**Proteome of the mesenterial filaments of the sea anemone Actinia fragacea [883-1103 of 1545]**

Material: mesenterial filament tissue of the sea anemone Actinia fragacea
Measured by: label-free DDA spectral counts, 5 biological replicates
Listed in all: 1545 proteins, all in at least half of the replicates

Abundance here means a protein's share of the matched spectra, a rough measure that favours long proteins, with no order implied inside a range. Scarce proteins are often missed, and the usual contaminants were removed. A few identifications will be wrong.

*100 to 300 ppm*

| gene | protein |
| --- | --- |
| A0A515MEM9 | DELTA-actitoxin-Afr1e |
| COX2 | Cytochrome c oxidase subunit 2 |
| LOC116286506 | Apoptosis regulator BAX-like |
| LOC116286644 | NADH dehydrogenase [ubiquinone] 1 alpha subcomplex subunit 5-like |
| LOC116286765 | Uncharacterized protein LOC116286765 |
| LOC116286877 | Structural maintenance of chromosomes protein |
| LOC116286884 | Electron transfer flavoprotein-ubiquinone oxidoreductase |
| LOC116286919 | RuvB-like helicase |
| LOC116286964 | Cleavage stimulation factor subunit 2-like |
| LOC116287107 | Eukaryotic translation initiation factor 3 subunit A |
| LOC116287196 | gamma-glutamylcyclotransferase |
| LOC116287253 | Uncharacterized protein LOC116287253 isoform X2 |
| LOC116287257 | Coatomer subunit delta |
| LOC116287294 | Digestive cysteine proteinase 2-like |
| LOC116287320 | Trifunctional enzyme subunit beta, mitochondrial |
| LOC116287539 | 2-hydroxyacyl-CoA lyase 2 |
| LOC116287585 | 4a-hydroxytetrahydrobiopterin dehydratase |
| LOC116287683 | Tyrosine--tRNA ligase |
| LOC116287703 | Deleted in malignant brain tumors 1 protein-like isoform X1 |
| LOC116287962 | phenylalanine--tRNA ligase |
| LOC116287965 | GTP:AMP phosphotransferase, mitochondrial |
| LOC116288073 | Neurabin-1 |
| LOC116288167 | Guanine nucleotide-binding protein subunit alpha |
| LOC116288200 | Ras-like protein RAS2 |
| LOC116288363 | Uncharacterized protein LOC116288363 |
| LOC116288369 | Serine/threonine protein phosphatase 2A regulatory subunit |
| LOC116288581 | 3-hydroxyisobutyrate dehydrogenase |
| LOC116288799 | Short-chain specific acyl-CoA dehydrogenase, mitochondrial |
| LOC116288816 | Titin-like isoform X2 |
| LOC116288863 | Cilia- and flagella-associated protein 57 |
| LOC116288926 | Nucleolar protein 4-like isoform X1 |
| LOC116288965 | Neutral alpha-glucosidase AB |
| LOC116289305 | AP-1 complex subunit gamma |
| LOC116289440 | Zinc finger CCCH domain-containing protein 10-like |
| LOC116289479 | Glucose-6-phosphate 1-dehydrogenase |
| LOC116289581 | RuvB-like helicase |
| LOC116289644 | Ubiquitin carboxyl-terminal hydrolase |
| LOC116289656 | Septin |
| LOC116289667 | GTP-binding nuclear protein |
| LOC116289673 | phosphoenolpyruvate mutase |
| LOC116289723 | Serine/threonine-protein phosphatase |
| LOC116289899 | Paraspeckle component 1-like |
| LOC116290096 | X-ray repair cross-complementing protein 5 |
| LOC116290245 | Myophilin-like |
| LOC116290376 | Uncharacterized methyltransferase-like C25B8.10 isoform X1 |
| LOC116290418 | Nicotinate phosphoribosyltransferase |
| LOC116290707 | Short-chain collagen C4-like |
| LOC116290776 | Uncharacterized protein LOC116290776 |
| LOC116290940 | Uncharacterized protein LOC116290940 isoform X2 |
| LOC116291104 | Keratinocyte proline-rich protein-like isoform X1 |
| LOC116291185 | Actin-related protein 2/3 complex subunit |
| LOC116291333 | Nuclear migration protein nudC |
| LOC116291529 | Stabilizer of axonemal microtubules 2-like |
| LOC116291799 | RNA helicase |
| LOC116291854 | Coadhesin-like |
| LOC116292308 | General vesicular transport factor p115-like |
| LOC116292558 | Histone H2A |
| LOC116292631 | KH domain-containing, RNA-binding, signal transduction-associated protein 2-like isoform X1 |
| LOC116292712 | Tubulin-folding cofactor B-like |
| LOC116292718 | Splicing factor 3B subunit 2-like isoform X1 |
| LOC116292775 | Vitelline membrane outer layer protein 1-like isoform X1 |
| LOC116292777 | Vitelline membrane outer layer protein 1 homolog |
| LOC116293035 | Kynurenine--oxoglutarate transaminase 3-like |
| LOC116293059 | PDZ domain-containing protein GIPC1-like |
| LOC116293345 | Carboxypeptidase B-like |
| LOC116293369 | Uncharacterized protein LOC116293369 |
| LOC116293494 | CDK5 regulatory subunit-associated protein 3-like |
| LOC116293511 | RNA helicase |
| LOC116293605 | protein-serine/threonine phosphatase |
| LOC116293739 | Uncharacterized protein LOC116293739 |
| LOC116293747 | Aminopeptidase N-like |
| LOC116293899 | 45 kDa calcium-binding protein |
| LOC116293968 | Leukocyte elastase inhibitor-like |
| LOC116293998 | Ubiquitin recognition factor in ER-associated degradation protein 1-like |
| LOC116294083 | Synaptic functional regulator FMR1-like |
| LOC116294103 | Calcium-binding protein 39-like |
| LOC116294174 | Core histone macro-H2A.1-like |
| LOC116294281 | Small ribosomal subunit protein uS2 |
| LOC116294357 | UBX domain-containing protein 1-A-like |
| LOC116294407 | 3'(2'),5'-bisphosphate nucleotidase 1 |
| LOC116294517 | small monomeric GTPase |
| LOC116294577 | Actin-related protein 2/3 complex subunit 4 |
| LOC116294621 | Ubiquitin-associated protein 2-like isoform X1 |
| LOC116294718 | Syntaxin-7 |
| LOC116294805 | Uncharacterized protein LOC116294805 |
| LOC116294811 | Protein phosphatase inhibitor 2-like |
| LOC116294813 | Melanotransferrin-like |
| LOC116294883 | Trichohyalin-like isoform X1 |
| LOC116295019 | NPC intracellular cholesterol transporter 2-like |
| LOC116295158 | Cathepsin L1-like |
| LOC116295253 | Dystrophin-like |
| LOC116295308 | Ferritin |
| LOC116295359 | Macrophage scavenger receptor types I and II-like |
| LOC116295559 | Hemicentin-1-like |
| LOC116295652 | Uncharacterized protein LOC116295652 |
| LOC116295736 | Retinoid-inducible serine carboxypeptidase |
| LOC116295945 | Elongation factor 1-gamma |
| LOC116295976 | alpha-L-fucosidase |
| LOC116296118 | CAP-Gly domain-containing linker protein 1-like |
| LOC116296164 | Hemicentin-1-like |
| LOC116296196 | Uncharacterized protein LOC116296196 |
| LOC116296209 | Eukaryotic translation initiation factor 3 subunit C |
| LOC116296265 | Aminopeptidase |
| LOC116296289 | Charged multivesicular body protein 6-A-like |
| LOC116296428 | Beta-galactosidase |
| LOC116296441 | Uncharacterized protein LOC116296441 |
| LOC116296511 | Uncharacterized protein LOC116296511 |
| LOC116296548 | Serine/arginine-rich splicing factor 2 |
| LOC116296549 | Coiled-coil domain-containing protein 63-like |
| LOC116296656 | Uncharacterized protein LOC116296656 |
| LOC116296806 | NADH dehydrogenase [ubiquinone] iron-sulfur protein 4, mitochondrial |
| LOC116296897 | Dynein light chain roadblock |
| LOC116296912 | Acyl-CoA-binding domain-containing protein 6 |
| LOC116296922 | Delta-aminolevulinic acid dehydratase |
| LOC116296963 | Glycylpeptide N-tetradecanoyltransferase |
| LOC116297172 | MAM and LDL-receptor class A domain-containing protein 2-like |
| LOC116297186 | Mitochondrial enolase superfamily member 1 |
| LOC116297518 | Uncharacterized protein LOC116297518 |
| LOC116297541 | Uncharacterized protein LOC116297541 |
| LOC116297691 | Proteasome inhibitor PI31 subunit |
| LOC116297718 | Neuronal calcium sensor 1-like |
| LOC116297731 | Adenylate kinase 8-like |
| LOC116297748 | Isoaspartyl peptidase/L-asparaginase-like isoform X1 |
| LOC116297760 | Uncharacterized protein LOC116297760 |
| LOC116297784 | Eukaryotic translation initiation factor 3 subunit E |
| LOC116298141 | carbonyl reductase (NADPH) |
| LOC116298165 | ATP synthase F1 subunit epsilon |
| LOC116298327 | Uncharacterized protein LOC116298327 |
| LOC116298351 | Kinesin heavy chain |
| LOC116298437 | ADP-ribosylation factor-binding protein GGA2-like |
| LOC116298613 | Uricase |
| LOC116298906 | Peflin |
| LOC116299044 | RNA-binding motif protein, X chromosome-like |
| LOC116299076 | Collagen triple helix repeat-containing protein 1-like |
| LOC116299314 | Amyloid beta A4 precursor protein-binding family B member 1-interacting protein-like isoform X1 |
| LOC116299355 | Carbonic anhydrase |
| LOC116299487 | Deoxynucleoside triphosphate triphosphohydrolase SAMHD1-like |
| LOC116299614 | dCMP deaminase |
| LOC116299883 | Apoptosis-inducing factor 1, mitochondrial-like |
| LOC116300093 | Alpha-endosulfine-like |
| LOC116300132 | Uncharacterized protein ZK643.6-like |
| LOC116300149 | Phenylalanine--tRNA ligase beta subunit |
| LOC116300304 | Profilin |
| LOC116300307 | Beta-arrestin-1-like isoform X1 |
| LOC116300379 | Neurogenic locus notch homolog protein 1-like |
| LOC116300404 | alanine transaminase |
| LOC116300614 | Cytochrome b-c1 complex subunit Rieske, mitochondrial |
| LOC116300703 | Valine--tRNA ligase |
| LOC116300823 | Uncharacterized protein LOC116300823 |
| LOC116300933 | Uncharacterized protein LOC116300933 |
| LOC116301047 | Transportin-3 |
| LOC116301086 | Lamina-associated polypeptide 2-like isoform X1 |
| LOC116301125 | Radial spoke head protein 9 homolog |
| LOC116301139 | Methyltransferase-like protein 27 |
| LOC116301226 | EF-hand calcium-binding domain-containing protein 10-like |
| LOC116301237 | Optineurin-like isoform X1 |
| LOC116301430 | acylaminoacyl-peptidase |
| LOC116301511 | Uncharacterized protein LOC116301511 |
| LOC116301515 | Eukaryotic translation initiation factor 3 subunit J |
| LOC116301758 | Eukaryotic translation initiation factor 3 subunit F |
| LOC116301870 | DnaJ homolog subfamily A member 2-like |
| LOC116301978 | N-acetyl-D-glucosamine kinase |
| LOC116302132 | Uncharacterized protein LOC116302132 |
| LOC116302212 | Protein CASC4-like isoform X1 |
| LOC116302416 | Protein ERGIC-53-like |
| LOC116302708 | 5'-nucleotidase |
| LOC116302803 | isopentenyl-diphosphate Delta-isomerase |
| LOC116302936 | Fimbrin-like |
| LOC116303020 | Hemicentin-2-like |
| LOC116303129 | Probable glycerol kinase |
| LOC116303290 | Uncharacterized protein LOC116303290 |
| LOC116303313 | Uncharacterized protein LOC116303313 |
| LOC116303314 | Uncharacterized protein LOC116303314 |
| LOC116303315 | 60S ribosomal protein L37a-like |
| LOC116303415 | Ras-related C3 botulinum toxin substrate 1 |
| LOC116303454 | Syntaxin-binding protein 1-like isoform X1 |
| LOC116303548 | Upstream activation factor subunit spp27-like |
| LOC116303581 | Mucin-like protein |
| LOC116303690 | Cytochrome c |
| LOC116303695 | Uncharacterized protein LOC116303695 |
| LOC116303938 | Caspase-3-like isoform X1 |
| LOC116303941 | Heterogeneous nuclear ribonucleoprotein F-like isoform X1 |
| LOC116303967 | Enoyl-CoA delta isomerase 2, mitochondrial-like |
| LOC116304153 | Cytosolic 5'-nucleotidase 1A-like isoform X1 |
| LOC116304569 | Basic proline-rich protein-like |
| LOC116304659 | Vesicle-associated membrane protein 3-like |
| LOC116304818 | Serine-arginine protein 55-like isoform X1 |
| LOC116304913 | 39S ribosomal protein L12, mitochondrial-like |
| LOC116304926 | Endophilin-B1-like isoform X1 |
| LOC116304953 | DNA polymerase epsilon subunit 3 |
| LOC116305330 | Bifunctional lysine-specific demethylase and histidyl-hydroxylase |
| LOC116305370 | Exocyst complex component 3-like |
| LOC116305525 | Protein SET-like |
| LOC116305715 | Glutathione hydrolase 1 proenzyme-like |
| LOC116305833 | Caspase-3-like |
| LOC116305892 | von Willebrand factor A domain-containing protein 7-like |
| LOC116305922 | Uncharacterized protein LOC116305922 |
| LOC116305931 | Sm protein F |
| LOC116306002 | Glycerol-3-phosphate dehydrogenase |
| LOC116306028 | Scavenger receptor cysteine-rich type 1 protein M130-like |
| LOC116306084 | Myosin-2 essential light chain-like |
| LOC116306307 | Uncharacterized protein LOC116306307 |
| LOC116306318 | Uncharacterized protein LOC116306318 |
| LOC116306433 | Dynein assembly factor 1, axonemal-like |
| LOC116306643 | Sperm-associated antigen 8-like |
| LOC116306645 | Large ribosomal subunit protein uL13 |
| LOC116306661 | Polyamine oxidase 1-like |
| LOC116306839 | Copine-3 |
| LOC116307079 | Ectonucleoside triphosphate diphosphohydrolase 1-like |
| LOC116307197 | Importin-5-like |
| LOC116307431 | Uncharacterized protein LOC116307431 |
| LOC116307442 | Tetraspanin |
| LOC116307451 | Luc7-like protein 3 isoform X1 |
| LOC116307557 | DNA replication licensing factor MCM2 |
| LOC116307821 | Methionine--tRNA ligase, cytoplasmic |
| LOC116307851 | Uncharacterized protein LOC116307851 |
| LOC116308258 | Collagen alpha-1(I) chain-like |
| LOC116308308 | Uncharacterized protein LOC116308308 isoform X1 |
| LOC116308554 | Amine oxidase |
| LOC116308596 | U1 small nuclear ribonucleoprotein A-like isoform X1 |
| P0DUW9 | DELTA-actitoxin-Afr1d |